== Canis lupus B4GALT1 Beta-1,4-galactosyltransferase 1 ==

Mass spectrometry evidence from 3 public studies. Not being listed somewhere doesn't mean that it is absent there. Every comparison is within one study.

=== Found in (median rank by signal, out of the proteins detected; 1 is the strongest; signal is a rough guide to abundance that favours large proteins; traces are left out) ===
cerebrospinal fluid | rank 360 of 1000 (1 study)
endothelial colony-forming cells | rank 4500 of 7200 (1 study)

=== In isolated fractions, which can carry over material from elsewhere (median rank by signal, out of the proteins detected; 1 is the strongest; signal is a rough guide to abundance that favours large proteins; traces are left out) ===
cerebrospinal fluid, depleted of abundant proteins | rank 240 of 1100 (1 study)
cerebrospinal fluid, SEC fraction 4 | rank 240 of 1100 (1 study)
cerebrospinal fluid, SEC fraction 5 | rank 250 of 1200 (1 study)
distal colon, mucus | rank 950 of 3600 (1 study)